# Proteome of Lin-negative leukemia stem cells from spleens of leukemic mice (1 to 234 of 8450)

Myeloid leukemias were generated in mice by retroviral transfer of oncogenes into haematopoietic cells, and leukemic cells were recovered from the spleens. Cells expressing mature lineage markers (T, B, erythroid and myeloid) were removed, leaving the Lin-negative fraction enriched for leukemia stem cells. These cells are wild type for Slc6a6, the gene for the taurine transporter TauT.

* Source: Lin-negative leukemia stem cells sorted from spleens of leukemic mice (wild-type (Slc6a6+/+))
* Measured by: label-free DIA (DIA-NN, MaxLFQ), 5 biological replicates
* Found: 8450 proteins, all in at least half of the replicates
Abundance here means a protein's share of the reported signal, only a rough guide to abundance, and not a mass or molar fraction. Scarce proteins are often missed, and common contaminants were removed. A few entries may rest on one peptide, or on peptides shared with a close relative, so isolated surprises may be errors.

H2ax (Histone H2AX): 38000 ppm; H2bc14 (Histone H2B type 1-M): 14000 ppm; H1-3 (Histone H1.3): 14000 ppm; Actg1 (Actin, cytoplasmic 2): 14000 ppm; Eef1a1 (Elongation factor 1-alpha 1): 9800 ppm; H4c1 (Histone H4): 8900 ppm; H3c1/H3c2 (Histone H3.1): 7400 ppm; H1-4 (Histone H1.4): 5600 ppm; Hsp90ab1 (Heat shock protein HSP 90-beta): 5300 ppm; Gapdh (Glyceraldehyde-3-phosphate dehydrogenase): 4400 ppm; H1-5 (Histone H1.5): 4200 ppm; Hspa8 (Heat shock cognate 71 kDa protein): 4100 ppm; Eif5a (Eukaryotic translation initiation factor 5A-1): 4000 ppm; Npm1 (Nucleophosmin): 3800 ppm; Slc25a5 (ADP/ATP translocase 2): 3600 ppm; Rps27a (Ubiquitin-ribosomal protein eS31 fusion protein): 3600 ppm; Ca2 (Carbonic anhydrase 2): 3200 ppm; Ldha (L-lactate dehydrogenase A chain): 3100 ppm; Rps25 (Small ribosomal subunit protein eS25): 3000 ppm; Eno1 (Alpha-enolase): 2900 ppm; Nme2 (Nucleoside diphosphate kinase B): 2900 ppm.
Cfl1 (Cofilin-1): 2800 ppm; Rps3 (Small ribosomal subunit protein uS3): 2800 ppm; Hnrnpa2b1 (Heterogeneous nuclear ribonucleoproteins A2/B1): 2700 ppm; Rps20 (Small ribosomal subunit protein uS10): 2700 ppm; Fabp5 (Fatty acid-binding protein 5): 2700 ppm; Ncl (Nucleolin): 2600 ppm; Rps14 (Small ribosomal subunit protein uS11): 2600 ppm; Hspe1 (10 kDa heat shock protein, mitochondrial): 2500 ppm; Tagln2 (Transgelin-2): 2500 ppm; Pfn1 (Profilin-1): 2500 ppm; Rpl13a (Large ribosomal subunit protein uL13): 2500 ppm; Rpl7a (Large ribosomal subunit protein eL8): 2400 ppm; Rack1 (Small ribosomal subunit protein RACK1): 2400 ppm; Ran (GTP-binding nuclear protein Ran): 2400 ppm; Eef2 (Elongation factor 2): 2400 ppm; Atp5f1b (ATP synthase F(1) complex catalytic subunit beta, mitochondrial): 2300 ppm; Hspd1 (60 kDa heat shock protein, mitochondrial): 2300 ppm; Tuba1c (Tubulin alpha-1C chain): 2300 ppm; Rps2 (Small ribosomal subunit protein uS5): 2200 ppm; Rps9 (Small ribosomal subunit protein uS4): 2200 ppm; Pkm (Pyruvate kinase PKM): 2200 ppm.
Rpl14 (Large ribosomal subunit protein eL14): 2200 ppm; Hmgb2 (High mobility group protein B2): 2200 ppm; Ppia (Peptidyl-prolyl cis-trans isomerase A): 2100 ppm; Rps13 (Small ribosomal subunit protein uS15): 2100 ppm; Rps4x (Small ribosomal subunit protein eS4): 2000 ppm; Rps11 (Small ribosomal subunit protein uS17): 2000 ppm; Rpl34 (Large ribosomal subunit protein eL34): 2000 ppm; Cct8 (T-complex protein 1 subunit theta): 2000 ppm; Rpl6 (Large ribosomal subunit protein eL6): 2000 ppm; Rpl35 (Large ribosomal subunit protein uL29): 1900 ppm; Rps19 (Small ribosomal subunit protein eS19): 1900 ppm; Aldoa (Fructose-bisphosphate aldolase A): 1900 ppm; Hnrnpu (Heterogeneous nuclear ribonucleoprotein U): 1900 ppm; Eif4a1 (Eukaryotic initiation factor 4A-I): 1900 ppm; Ywhaz (14-3-3 protein zeta/delta): 1900 ppm; Rpl8 (Large ribosomal subunit protein uL2): 1800 ppm; Rpl10a (Large ribosomal subunit protein uL1): 1800 ppm; Rpl35a (Large ribosomal subunit protein eL33): 1800 ppm; Rpl27 (Large ribosomal subunit protein eL27): 1800 ppm; Hnrnpa3 (Heterogeneous nuclear ribonucleoprotein A3): 1800 ppm; Hbb-bs (Beta-globin): 1800 ppm.
Hsp90aa1 (Heat shock protein HSP 90-alpha): 1800 ppm; Rpl17 (Large ribosomal subunit protein uL22): 1800 ppm; Rps6 (Small ribosomal subunit protein eS6): 1800 ppm; Rps3a (Small ribosomal subunit protein eS1): 1800 ppm; Rpl13 (Large ribosomal subunit protein eL13): 1800 ppm; Tkt (Transketolase): 1800 ppm; Pcbp1 (Poly(rC)-binding protein 1): 1800 ppm; Rpsa (Small ribosomal subunit protein uS2): 1700 ppm; Rpl23a (Large ribosomal subunit protein uL23): 1700 ppm; Atp5f1a (ATP synthase F(1) complex subunit alpha, mitochondrial): 1700 ppm; Rpl26 (Large ribosomal subunit protein uL24): 1700 ppm; Sfpq (Splicing factor, proline- and glutamine-rich): 1700 ppm; Rpl10 (Large ribosomal subunit protein uL16): 1600 ppm; Hspa5 (Endoplasmic reticulum chaperone BiP): 1600 ppm; Hmgb1 (High mobility group protein B1): 1600 ppm; Anp32a (Acidic leucine-rich nuclear phosphoprotein 32 family member A): 1600 ppm; Rpl3 (Large ribosomal subunit protein uL3): 1600 ppm; Tubb4b (Tubulin beta-4B chain): 1600 ppm; Pgd (6-phosphogluconate dehydrogenase, decarboxylating): 1600 ppm; Sfn (14-3-3 protein sigma): 1600 ppm; Acta2 (Actin, aortic smooth muscle): 1500 ppm.
Rps16 (Small ribosomal subunit protein uS9): 1500 ppm; Hnrnpk (Heterogeneous nuclear ribonucleoprotein K): 1500 ppm; Mdh2 (Malate dehydrogenase, mitochondrial): 1500 ppm; Pdia3 (Protein disulfide-isomerase A3): 1500 ppm; Rps5 (Small ribosomal subunit protein uS7): 1500 ppm; H2az1/H2az2 (Histone H2A.Z): 1500 ppm; Lcp1 (Plastin-2): 1400 ppm; Hnrnpc (Heterogeneous nuclear ribonucleoproteins C1/C2): 1400 ppm; Rpl18 (Large ribosomal subunit protein eL18): 1400 ppm; Rps28 (Small ribosomal subunit protein eS28): 1400 ppm; Rps15 (Small ribosomal subunit protein uS19): 1400 ppm; Rpl18a (Large ribosomal subunit protein eL20): 1400 ppm; Rpl7 (Large ribosomal subunit protein uL30): 1400 ppm; Rpl30 (Large ribosomal subunit protein eL30): 1400 ppm; Rpl31 (Large ribosomal subunit protein eL31): 1400 ppm; Lgals1 (Galectin-1): 1400 ppm; Pcbp2 (Poly(rC)-binding protein 2): 1400 ppm; Rps7 (Small ribosomal subunit protein eS7): 1400 ppm; Eef1g (Elongation factor 1-gamma): 1400 ppm; Snrpb (Small nuclear ribonucleoprotein-associated protein B): 1400 ppm; Ddx5 (Probable ATP-dependent RNA helicase DDX5): 1400 ppm.
Pabpc1 (Polyadenylate-binding protein 1): 1300 ppm; Pgk1 (Phosphoglycerate kinase 1): 1300 ppm; Rps15a (Small ribosomal subunit protein uS8): 1300 ppm; Rps12 (Small ribosomal subunit protein eS12): 1300 ppm; Eif3l (Eukaryotic translation initiation factor 3 subunit L): 1300 ppm; Hnrnpa1 (Heterogeneous nuclear ribonucleoprotein A1): 1300 ppm; H1-1 (Histone H1.1): 1300 ppm; Hnrnpd (Heterogeneous nuclear ribonucleoprotein D0): 1300 ppm; Calr (Calreticulin): 1300 ppm; Tpi1 (Triosephosphate isomerase): 1300 ppm; Rps18 (Small ribosomal subunit protein uS13): 1300 ppm; Rpl36 (Large ribosomal subunit protein eL36): 1300 ppm; Rpl11 (Large ribosomal subunit protein uL5): 1300 ppm; Rpl15 (Large ribosomal subunit protein eL15): 1200 ppm; Ddx21 (Nucleolar RNA helicase 2): 1200 ppm; Fbl (rRNA 2'-O-methyltransferase fibrillarin): 1200 ppm; Park7 (Parkinson disease protein 7 homolog): 1200 ppm; Hnrnpf (Heterogeneous nuclear ribonucleoprotein F): 1200 ppm; Pgam1 (Phosphoglycerate mutase 1): 1200 ppm; Srsf2 (Serine/arginine-rich splicing factor 2): 1200 ppm; Rab10 (Ras-related protein Rab-10): 1200 ppm.
Cycs (Cytochrome c, somatic): 1200 ppm; Txn (Thioredoxin): 1200 ppm; Rap1b (Ras-related protein Rap-1b): 1200 ppm; Rpl21 (Large ribosomal subunit protein eL21): 1200 ppm; Trap1 (Heat shock protein 75 kDa, mitochondrial): 1200 ppm; Hnrnpab (Heterogeneous nuclear ribonucleoprotein A/B): 1200 ppm; Pebp1 (Phosphatidylethanolamine-binding protein 1): 1200 ppm; Capzb (F-actin-capping protein subunit beta): 1200 ppm; Prdx1 (Peroxiredoxin-1): 1200 ppm; Khdrbs1 (KH domain-containing, RNA-binding, signal transduction-associated protein 1): 1200 ppm; Taldo1 (Transaldolase): 1100 ppm; Rac1 (Ras-related C3 botulinum toxin substrate 1): 1100 ppm; Rpl5 (Large ribosomal subunit protein uL18): 1100 ppm; Nme1 (Nucleoside diphosphate kinase A): 1100 ppm; Rpl27a (Large ribosomal subunit protein uL15): 1100 ppm; Shmt2 (Serine hydroxymethyltransferase, mitochondrial): 1100 ppm; Coro1a (Coronin-1A): 1100 ppm; Rpl4 (Large ribosomal subunit protein uL4): 1100 ppm; Set (Protein SET): 1100 ppm; Psma1 (Proteasome subunit alpha type-1): 1100 ppm; Rpl32 (Large ribosomal subunit protein eL32): 1100 ppm.
Ppib (Peptidyl-prolyl cis-trans isomerase B): 1100 ppm; Nono (Non-POU domain-containing octamer-binding protein): 1100 ppm; Pa2g4 (Proliferation-associated protein 2G4): 1100 ppm; Tubb5 (Tubulin beta-5 chain): 1100 ppm; Ilkap (Integrin-linked kinase-associated serine/threonine phosphatase 2C): 1100 ppm; Rpl36a (Large ribosomal subunit protein eL42): 1100 ppm; Ptbp3 (Polypyrimidine tract-binding protein 3): 1100 ppm; Rplp0 (Large ribosomal subunit protein uL10): 1100 ppm; P4hb (Protein disulfide-isomerase): 1000 ppm; Arhgdia (Rho GDP-dissociation inhibitor 1): 1000 ppm; Rpl9 (Large ribosomal subunit protein uL6): 1000 ppm; Ybx1 (Y-box-binding protein 1): 1000 ppm; Prdx6 (Peroxiredoxin-6): 1000 ppm; Rpl38 (Large ribosomal subunit protein eL38): 1000 ppm; Cbx3 (Chromobox protein homolog 3): 1000 ppm; Apoa1 (Apolipoprotein A-I): 1000 ppm; Cct2 (T-complex protein 1 subunit beta): 1000 ppm; Serbp1 (SERPINE1 mRNA-binding protein 1): 1000 ppm; Rpl23 (Large ribosomal subunit protein uL14): 1000 ppm; Rhoa (Transforming protein RhoA): 1000 ppm; Rpl29 (Large ribosomal subunit protein eL29): 1000 ppm.
Vcp (Transitional endoplasmic reticulum ATPase): 1000 ppm; Hmgn2 (Non-histone chromosomal protein HMG-17): 990 ppm; Rps27 (Small ribosomal subunit protein eS27): 990 ppm; Rps8 (Small ribosomal subunit protein eS8): 960 ppm; Ak2 (Adenylate kinase 2, mitochondrial): 960 ppm; Pcna (Proliferating cell nuclear antigen): 960 ppm; Arf5 (ADP-ribosylation factor 5): 950 ppm; Cct6a (T-complex protein 1 subunit zeta): 950 ppm; Srsf3 (Serine/arginine-rich splicing factor 3): 950 ppm; Srsf6 (Serine/arginine-rich splicing factor 6): 940 ppm; Vdac2 (Non-selective voltage-gated ion channel VDAC2): 940 ppm; Syncrip (Heterogeneous nuclear ribonucleoprotein Q): 940 ppm; Arf2 (ADP-ribosylation factor 2): 930 ppm; Slc25a3 (Solute carrier family 25 member 3): 910 ppm; Srm (Spermidine synthase): 900 ppm; Hnrnpm (Heterogeneous nuclear ribonucleoprotein M): 900 ppm; Rpl22 (Large ribosomal subunit protein eL22): 890 ppm; Uba1 (Ubiquitin-like modifier-activating enzyme 1): 890 ppm; Brd2 (Bromodomain-containing protein 2): 890 ppm; Myh9 (Myosin-9): 890 ppm; Anp32b (Acidic leucine-rich nuclear phosphoprotein 32 family member B): 880 ppm.
Rps23 (Small ribosomal subunit protein uS12): 880 ppm; Macroh2a1 (Core histone macro-H2A.1): 880 ppm; Aldh2 (Aldehyde dehydrogenase, mitochondrial): 880 ppm; Fat1 (FAT atypical cadherin 1): 880 ppm; Mtco2 (Cytochrome c oxidase subunit 2): 870 ppm; Ube2v2 (Ubiquitin-conjugating enzyme E2 variant 2): 870 ppm; Tpm3 (Tropomyosin alpha-3 chain): 860 ppm; Rcc2 (Protein RCC2): 860 ppm; Mybbp1a (Myb-binding protein 1A): 850 ppm; Rps21 (Small ribosomal subunit protein eS21): 850 ppm; Hsp90b1 (Endoplasmin): 850 ppm; Snrpd3 (Small nuclear ribonucleoprotein Sm D3): 840 ppm; Tuba4a (Tubulin alpha-4A chain): 830 ppm; Rps10 (Small ribosomal subunit protein eS10): 830 ppm; Cct4 (T-complex protein 1 subunit delta): 830 ppm; Canx (Calnexin): 830 ppm; Sod1 (Superoxide dismutase [Cu-Zn]): 830 ppm; Atic (Bifunctional purine biosynthesis protein ATIC): 820 ppm; Rps27l (Small ribosomal subunit protein eS27-like): 820 ppm; Hdgf (Hepatoma-derived growth factor): 820 ppm; Psma7 (Proteasome subunit alpha type-7): 820 ppm.
Fermt3 (Fermitin family homolog 3): 810 ppm; Rab5c (Ras-related protein Rab-5C): 800 ppm; Rac2 (Ras-related C3 botulinum toxin substrate 2): 800 ppm; Rbmx (RNA-binding motif protein, X chromosome): 790 ppm; Cct5 (T-complex protein 1 subunit epsilon): 790 ppm; Rps24 (Small ribosomal subunit protein eS24): 780 ppm; Cox4i1 (Cytochrome c oxidase subunit 4 isoform 1, mitochondrial): 780 ppm; Nap1l4 (Nucleosome assembly protein 1-like 4): 780 ppm; Lta4h (Leukotriene A-4 hydrolase): 770 ppm; Rpl24 (Large ribosomal subunit protein eL24): 760 ppm; Alyref (THO complex subunit 4): 760 ppm; Ddx39a (ATP-dependent RNA helicase DDX39A): 760 ppm; Hnrnpl (Heterogeneous nuclear ribonucleoprotein L): 750 ppm; Ahcy (Adenosylhomocysteinase): 740 ppm; Cs (Citrate synthase, mitochondrial): 740 ppm; Snrpd2 (Small nuclear ribonucleoprotein Sm D2): 740 ppm; Prpf19 (Pre-mRNA-processing factor 19): 740 ppm; Hspa9 (Stress-70 protein, mitochondrial): 730 ppm; Hmgb3 (High mobility group protein B3): 730 ppm; Rpl12 (Large ribosomal subunit protein uL11): 730 ppm; Prdx2 (Peroxiredoxin-2): 730 ppm.
Got2 (Aspartate aminotransferase, mitochondrial): 730 ppm; Fus (RNA-binding protein FUS): 730 ppm; Lmnb1 (Lamin-B1): 730 ppm.

Histones, ribosomal proteins, chaperones and glycolytic enzymes such as Gapdh, Ldha, Eno1 and Pkm lead the list, as expected for rapidly dividing cells. Haemoglobin alpha and carbonic anhydrase 1 rank high, which most likely reflects red blood cells carried over from the spleen.